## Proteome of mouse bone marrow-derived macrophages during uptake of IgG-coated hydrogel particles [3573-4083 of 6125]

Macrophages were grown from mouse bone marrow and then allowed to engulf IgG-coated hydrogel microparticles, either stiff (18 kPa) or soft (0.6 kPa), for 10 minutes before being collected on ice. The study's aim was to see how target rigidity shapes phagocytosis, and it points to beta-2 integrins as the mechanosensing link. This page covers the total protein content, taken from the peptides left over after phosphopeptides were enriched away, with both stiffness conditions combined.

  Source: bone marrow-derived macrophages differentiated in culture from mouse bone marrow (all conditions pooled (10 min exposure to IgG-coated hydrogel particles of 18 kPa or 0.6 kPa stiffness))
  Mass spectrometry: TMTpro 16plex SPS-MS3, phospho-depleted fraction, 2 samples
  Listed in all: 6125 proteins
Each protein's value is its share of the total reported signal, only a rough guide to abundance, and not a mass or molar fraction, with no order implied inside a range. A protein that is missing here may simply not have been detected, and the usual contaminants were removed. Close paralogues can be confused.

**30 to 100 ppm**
  0610009B22Rik [Q8R3W2]
  1810009A15Rik [Q9D937]
  2310021P13Rik [B7ZWK9]
  2310022A10Rik [Q8R3Y5]
  5031439G07Rik [B1APX2]
  5730455P16Rik [J3KMQ6]
  6430548M08Rik [Q3TA40]
  Abhd16a [Q9Z1Q2]
  Abitram [Q80ZQ9]
  Abracl [A0A1W2P7X0]
  Acadsb [E9Q5L3]
  Acot13 [Q9CQR4]
  Actr1b [Q8R5C5]
  Acyp1 [E9QJT5]
  Adam15 [O88839]
  Aftph [H3BJH7]
  Agpat5 [Q9D1E8]
  Ahsa2 [Q8N9S3]
  Aldh1l1 [Q8CIF2]
  Aldh4a1 [Q8CHT0]
  Aldh7a1 [Q9DBF1]
  Alg3 [Q8K2A8]
  Alkbh5 [Q3TSG4]
  Anapc4 [Q91W96]
  Anapc5 [Q3U5Y4]
  Ankrd28 [Q505D1]
  Anp32b [Q9EST5]
  Ap4e1 [Q80V94]
  Apbb2 [E9PWH3]
  Apobec1 [Q3TLN2]
  Arid2 [E9Q7E2]
  Arih2 [Q3TK92]
  Arl3 [Q543P7]
  Armc1 [Q9D7A8]
  Arsa [P50428]
  Arsk [Q9D2L1]
  Asb6 [Q6BCN6]
  Ascc1 [Q9D8Z1]
  Asrgl1 [Q8C0M9]
  Atad3a [Q925I1]
  Atg12 [Q9CQY1]
  Atg4b [A0A0R4J065]
  Atp5mg [Q9CPQ8]
  B4galnt1 [A0A1Z4EAV4]
  Babam1 [Q3UI43]
  Babam2 [Q8K3W0]
  Bag4 [A6H6S8]
  Bccip [Q9CWI3]
  Bcl7b [Q921K9]
  Bet1 [O35623]
  Bid [P70444]
  Bola2 [Q8BGS2]
  Bola3 [E9Q705]
  Brd8 [Q8R3B7]
  Bri3bp [Q8BXV2]
  Bsdc1 [Q80Y55]
  Bst2 [Q8R2Q8]
  C2cd5 [Q7TPS5]
  Cadm1 [Q8R5M8]
  Casp3 [P70677]
  Casp9 [Q8C3Q0]
  Ccdc104 [Q99JR9]
  Ccdc30 [Q8BVF4]
  Ccdc43 [Q9CR29]
  Ccdc50 [Q3TNK7]
  Ccdc9 [Q8VC31]
  Ccnb1 [Q3UWL3]
  Ccnt1 [Q9QWV9]
  Ccr1 [P51675]
  Cd34 [Q543B6]
  Cd81 [Q3UWG5]
  Cdc23 [Q8BGZ4]
  Cdipt [Q8VDP6]
  Cdk13 [Q69ZA1]
  Cdk5rap2 [Q0VGR5]
  Cep131 [Q62036]
  Cetn2 [Q9R1K9]
  Cetn3 [Q9CYN1]
  Chmp6 [B1AZ39]
  Chst14 [Q80V53]
  Cic [Q924A2]
  Cisd1 [Q91WS0]
  Clec12a [A0A0R4J0T2]
  Clpp [Q3UGW4]
  Coasy [Q9DBL7]
  Cog8 [Q9JJA2]
  Col18a1 [P39061]
  Col6a3 [A0A087WS16]
  Colec12 [Q8K4Q8]
  Commd10 [A0A3Q4EII3]
  Commd6 [B7ZNP2]
  Commd9 [Q8K2Q0]
  Comtd1 [Q8BIG7]
  Cops8 [Q8VBV7]
  Cox7a2 [P48771]
  Cpe [Q00493]
  Cpsf4 [B2LVG5]
  Cstf1 [Q99LC2]
  Ctdspl2 [Q8BG15]
  Ctso [Q4QQL3]
  Ctu2 [Q3U308]
  Cyb5r4 [Q3TDX8]
  Dbi [Q548W7]
  Dbr1 [Q923B1]
  Dcp1a [Q91YD3]
  Ddx10 [Q80Y44]
  Ddx3y [Q62095]
  Ddx49 [Q4FZF3]
  Ddx52 [Q8K301]
  Decr2 [A0A494B909]
  Degs1 [O09005]
  Dennd1a [Q8K382]
  Dennd1b [Q3U1T9]
  Derl1 [Q3UGB8]
  Derpc [P0CG14]
  Dgkd [E9PUQ8]
  Dhcr7 [A0A140LIT2]
  Diap3 [Q0VGT1]
  Dnajb6 [O54946]
  Dnajc5 [P60904]
  Dnase1l1 [Q9D7J6]
  Dohh [Q99LN9]
  Dok2 [Q3TX09]
  Dop1b [Q3UHQ6]
  Dpep2 [Q8C255]
  Dpy19l1 [A6X919]
  Dse [Q8BLI4]
  Eci2 [Q9WUR2]
  Ecm1 [F8WI14]
  Ect2 [Q07139]
  Eed [Q921E6]
  Ehmt2 [A2CG76]
  Eif1ad [Q3THJ3]
  Eif2ak3 [Q9Z2B5]
  Eif2b4 [Q61749]
  Ell2 [Q3UKU1]
  Elp5 [Q99L85]
  Emc10 [A0A0X1KG67]
  Emilin2 [A0A3B2WB50]
  Eno3 [P21550]
  Enoph1 [Q8BGB7]
  Eny2 [Q9JIX0]
  Ercc4 [F7A043]
  Ergic3 [Q9CQE7]
  Erlec1 [Q8VEH8]
  Esco2 [Q8CIB9]
  Esf1 [B2RXU2]
  Evi2b [Q8VD58]
  Fadd [Q8CD57]
  Fads1 [Q920L1]
  Fam177a1 [Q8BR63]
  Fam20b [Q8VCS3]
  Fam64a [Q5RIU1]
  Fam76a [Q922G2]
  Fam76b [Q80XP8]
  Farp2 [Q91VS8]
  Fbxw11 [Q5SRY7]
  Fcgrt [Q6PKB0]
  Fis1 [G3X9U9]
  Flcn [Q8QZS3]
  Flvcr1 [B2RXV4]
  Ftsj1 [Q8CBC7]
  Fyn [P39688]
  Gabarap [A0A1S6GWH0]
  Galnt1 [O08912]
  Gas7 [B1ATI9]
  Gcnt1 [Q09324]
  Gdpd1 [Q9CRY7]
  Get4 [Q9D1H7]
  Gfm2 [Q8R2Q4]
  Ghdc [Q3UNZ1]
  Gins2 [Q9D600]
  Gm8995 [Q8C9P2]
  Gpatch1 [Q9DBM1]
  Gpn1 [Q8VCE2]
  Gpr89 [Q8BS95]
  Gps2 [Q9WV81]
  Grsf1 [Q8C5Q4]
  Gsta3 [Q9DCU1]
  Gstm5 [P48774]
  Gtf3c2 [Q8BL74]
  Gtf3c5 [Q8R2T8]
  Gtse1 [Q542Q3]
  Gxylt1 [Q3UHH8]
  H1-1 [P43275]
  Hdac4 [Q6NZM9]
  Hdhd2 [Q3UGR5]
  Hexim1 [Q8R409]
  Hgfac [Q8VCS4]
  Hgsnat [Q3UDW8]
  Hltf [Q6PCN7]
  Hmgb3 [A2AP78]
  Hmgcr [Q01237]
  Hps3 [Q91VB4]
  Hspa2 [B7U582]
  Icam2 [P35330]
  Idh3g [Q3TGZ3]
  Ifi203 [E9QAN9]
  Ifitm3 [Q9CQW9]
  Ift22 [Q9DAI2]
  Impa2 [Q3TC14]
  Ina [P46660]
  Ino80 [Q6ZPV2]
  Ints7 [A0A0R4J0E4]
  Iqsec1 [A0A1D5RM83]
  Irf2 [Q2TAX8]
  Irf2bp1 [Q8R3Y8]
  Irgq [Q8VIM9]
  Iscu [Q9D7P6]
  Isg20 [Q3UW00]
  Itgb7 [P26011]
  Itpr1 [P11881]
  Ivns1abp [Q920Q8]
  Jtb [Q3UJR4]
  Kat8 [Q9D1P2]
  Kctd10 [F8WGQ9]
  Kdelr2 [Q9CQM2]
  Kgd4 [Q9CQX8]
  Kmt2d [A0A0A0MQ73]
  Kxd1 [E9QNP0]
  L1cam [A2AFG7]
  Laptm5 [Q3UD11]
  Lat2 [Q9JHL0]
  Lcn2 [P11672]
  Lilrb4a [Q64281]
  Lmf2 [Q8C3X8]
  Lpcat1 [Q3TFD2]
  Lrrc52 [Q5M8M9]
  Lrsam1 [Q80ZI6]
  Lsm14a [Q8K2F8]
  Lsm7 [Q9CQQ8]
  Lypla1 [J3QP56]
  Lyz1 [A0A077S9N1]
  Maco1 [Q7TQE6]
  Maf [P54843]
  Maged2 [Q9ER67]
  Maip1 [Q8BHE8]
  Map3k4 [Q8K4X6]
  Mapk7 [Q9WVS8]
  Mbnl3 [Q542D8]
  Mcat [Q8R3F5]
  Mcm3ap [Q80TX5]
  Mdp1 [Q9D967]
  Med14 [A2ABV5]
  Med22 [A2ALA4]
  Med27 [Q9DB40]
  Mesd [Q9ERE7]
  Mettl1 [Q9Z120]
  Mettl7a1 [Q5K4Q9]
  Mga [E9QLG3]
  Mien1 [Q9CQ86]
  Minpp1 [Q9Z2L6]
  Mix23 [Q8R3Q6]
  Mmp14 [P53690]
  Mob3a [Q8BSU7]
  Mrpl20 [V9GXI7]
  Mrpl22 [Q8BU88]
  Mrpl24 [Q9CQ06]
  Mrpl33 [Q9CQP0]
  Mrpl41 [Q9CQN7]
  Mrpl46 [Q9EQI8]
  Mrpl49 [Q9CQ40]
  Mrpl57 [Q9CQF8]
  Mrpl9 [Q8CA04]
  Mrps28 [Q9CY16]
  Mrps33 [Q58DZ5]
  Mrps5 [Q3U2U4]
  Mrps6 [P58064]
  Msra [Q9D6Y7]
  Msto1 [Q2YDW2]
  Mt1 [P02802]
  Mt2 [P02798]
  Mta3 [Q6ZPV1]
  Mtmr9 [Q9Z2D0]
  Naa16 [Q9DBB4]
  Naa40 [Q8VE10]
  Nab1 [Q61122]
  Nagk [Q3U2G9]
  Ncaph2 [Q8BSP2]
  Ncor1 [Q5RIM6]
  Ndnl2 [Q6KAQ0]
  Ndufa12 [Q8BME2]
  Ndufa5 [Q9CPP6]
  Ndufab1 [F8WJ64]
  Ndufc2 [Q9D846]
  Nedd1 [P33215]
  Nedd4l [A0A494B9F0]
  Nelfe [P19426]
  Nfam1 [Q3TD63]
  Nfyb [Q3U1S7]
  Nhp2 [Q9CRB2]
  Nin [Q61043]
  Ninj1 [Q3TXT8]
  Nipsnap3b [Q9CQE1]
  Nmes1 [Q810Q5]
  Nmt2 [O70311]
  Noc3l [Q8VI84]
  Nol6 [Q8R5K4]
  Nol7 [Q9D7Z3]
  Nol9 [Q3TZX8]
  Nosip [Q9D6T0]
  Nr3c1 [P06537]
  Nsa2 [A0A286YCS8]
  Nsun5 [Q8K4F6]
  Nudcd2 [Q9CQ48]
  Nup85 [Q8R480]
  Ocrl [Q6NVF0]
  Ostc [Q78XF5]
  Otud6b [Q8K2H2]
  Pacc1 [Q9D771]
  Pacs2 [A0A1Y7VLZ7]
  Padi2 [Q3TBF1]
  Pak1 [G5E884]
  Parg [G3X8U8]
  Patl1 [Q3TC46]
  Pbxip1 [Q3TVI8]
  Pccb [A0PJE6]
  Pcif1 [Q542C3]
  Pctp [Q5SV41]
  Pdcd2 [A0A0R4J0N5]
  Pde8a [O88502]
  Pdia5 [Q921X9]
  Pex13 [Q9D0K1]
  Phactr4 [Q501J7]
  Phc2 [Q9QWH1]
  Phka1 [A2AI89]
  Phka2 [Q8BWJ3]
  Pigk [Q8BXX3]
  Pip4p2 [Q9CZX7]
  Pirb [P97484]
  Plaat3 [Q8R3U1]
  Plcb2 [E9PYI3]
  Plcl2 [Q8K394]
  Plekhm2 [A2ADE0]
  Plgrkt [Q9D3P8]
  Pltp [Q4FJT5]
  Pofut1 [Q3UXG7]
  Poglut2 [Q9JHP7]
  Poldip2 [Q91VA6]
  Pole2 [Q3TA87]
  Polr2h [Q923G2]
  Pom121 [Q3U425]
  Pop1 [Q9D4G5]
  Ppcs [Q8VDG5]
  Ppp1cb [P62141]
  Ppp2r1b [H3BKU1]
  Pqbp1 [Q91VJ5]
  Prcc [Q9EQC8]
  Preb [D3Z3S1]
  Prkx [Q3UDT1]
  Prpsap1 [Q9D0M1]
  Psmg4 [P0C7N9]
  Ptp4a2 [O70274]
  Ptpn9 [O35239]
  Pwp1 [Q99LL5]
  Q9D8L4 (Ig-like domain-containing protein)
  Rab24 [P35290]
  Rab27a [Q9ERI2]
  Rab34 [B1AQD4]
  Rab8b [P61028]
  Ralbp1 [Q62172]
  Rapgef1 [Q3UHC1]
  Rars2 [Q3U186]
  Rb1 [P13405]
  Rb1cc1 [Q9ESK9]
  Rbck1 [Q9WUB0]
  Rbm19 [Q8R3C6]
  Rbm3 [Q8BG13]
  Rbm5 [Q91YE7]
  Rc3h1 [Q3UT88]
  Recql [Q91YU1]
  Rex1bd [Q9CYZ6]
  Rfc3 [Q3TKD1]
  Rhot2 [Q8JZN7]
  Ric1 [Q69ZJ7]
  Rint1 [Q8BZ36]
  Rnf130 [A0A571BES6]
  Rpe [Q8VEE0]
  Rpl22l1 [Q0VBA4]
  Rps21 [Q9CQR2]
  Rps27l [Q6ZWY3]
  Rps6ka4 [Q9Z2B9]
  Rrp1b [Q91YK2]
  Sash3 [Q8K352]
  Scaf1 [Q5U4C3]
  Scyl3 [Q9DBQ7]
  Senp1 [P59110]
  Senp3 [Q9EP97]
  Septin6 [Q9R1T4]
  Setdb1 [D3YYC3]
  Sfswap [Q3USH5]
  Shc1 [P98083]
  Sirt1 [A7MCT8]
  Slc11a1 [P41251]
  Slc17a5 [Q8BN82]
  Slc25a17 [O70579]
  Slc27a4 [Q91VE0]
  Slc29a3 [Q99P65]
  Slc2a6 [Q3UDF0]
  Slc37a2 [Q9WU81]
  Slc38a2 [Q8CFE6]
  Slc39a14 [Q75N73]
  Slc44a2 [Q8BY89]
  Slc6a6 [O35316]
  Slc9a9 [A8E634]
  Slfn2 [Q9Z0I6]
  Slirp [Q14AR0]
  Slu7 [Q8BHJ9]
  Smc6 [Q924W5]
  Smg5 [Q6ZPY2]
  Smyd3 [Q3TR55]
  Sp1 [G3X8Q0]
  Sp140 [Q6NSQ5]
  Sp3 [O70494]
  Sphk2 [Q58E38]
  Spns1 [D3YTR6]
  Spryd7 [Q3TFQ1]
  Sqle [Q3TQK8]
  Srp19 [Q9D104]
  Srpk2 [A0A0R4J124]
  Ssna1 [Q9JJ94]
  Ssr4 [Q9D8L3]
  Ssu72 [Q9CY97]
  Stat5a [B2C3G8]
  Stim2 [A5CVE4]
  Strn4 [P58404]
  Stx11 [Q3U5V8]
  Sugp1 [Q8CH02]
  Sumo2 [H7BWX9]
  Syvn1 [D3Z1Y1]
  Taf4a [Q91WW6]
  Taf6l [A0A087WQC4]
  Taf7 [Q9R1C0]
  Taf9 [Q8VI33]
  Taok2 [Q6ZQ29]
  Tapbp [Q9D679]
  Tapt1 [Q4VBD2]
  Tasor [Q69ZR9]
  Tbc1d1 [Q60949]
  Tbc1d17 [Q3U5C0]
  Tbc1d25 [A1A5B6]
  Tbc1d2b [Q3U0J8]
  Tbc1d9b [Q5SVR0]
  Tbpl1 [P62340]
  Tent5a [D3Z5S8]
  Tex2 [Q6ZPJ0]
  Tgs1 [Q923W1]
  Thada [A8C756]
  Tifa [I3PQW8]
  Tk1 [A0A1S6GWJ3]
  Tm9sf1 [D3Z6X7]
  Tmco1 [A0A0A6YVS2]
  Tmed3 [Q78IS1]
  Tmem135 [Q9CYV5]
  Tmem192 [Q9CXT7]
  Tmlhe [Q91ZE0]
  Tmx2 [Q9D710]
  Trappc6b [Q9D289]
  Trmt6 [Q8CE96]
  Tsfm [Q9CZR8]
  Tsr1 [Q5SWD9]
  Tssc4 [Q9JHE7]
  Ttc39c [G3X8X1]
  Ttc5 [Q8C8M9]
  Ttc7a [Q8BGB2]
  Ttn [E9Q8K5]
  Ttyh3 [Q6P5F7]
  Tubgcp4 [Q8BYN2]
  Txn2 [G3UZY2]
  Uaca [A0A1L1STY4]
  Ubac1 [Q8VDI7]
  Ubac2 [Q8R1K1]
  Ubap1 [Q8BH48]
  Ube2c [Q9D1C1]
  Ube2h [P62257]
  Ube2l6 [Q4FJY2]
  Ube2q2 [Q8K2Z8]
  Ube3c [Q80U95]
  Ubr7 [Q52KC0]
  Ubtd1 [Q91WB7]
  Uchl1 [Q9R0P9]
  Unc119 [Q3V299]
  Uqcrq [Q9CQ69]
  Urgcp [Q6ZPP3]
  Urod [P70697]
  Usp3 [G3UZF0]
  Vamp8 [A0A0R4J0R1]
  Vezf1 [Q5SXC4]
  Vps37c [Q8R105]
  Vps54 [Q91ZJ4]
  Wbp2 [P97765]
  Wdr74 [Q8VCG3]
  Wdr76 [A6PWY4]
  Wiz [F6ZBR8]
  Xpr1 [Q9R031]
  Ybx1 [Q810K5]
  Yeats4 [Q9CR11]
  Yipf5 [Q9EQQ2]
  Zbp1 [A2APF7]
  Zfand6 [Q9DCH6]
  Zfp259 [Q3TIH8]
  Zfp800 [B7ZMR9]
  Zfyve21 [A0A1Y7VNH4]
  Zfyve26 [Q5DU37]
  Zmiz1 [Q6P1E1]
  Znf207 [Q9JMD0]
  Znf592 [Q8BHZ4]
  Znf830 [Q8R1N0]
  Zranb2 [D3Z4U0]
  Zranb3 [Q6NZP1]
  Zwilch [G3X9Z0]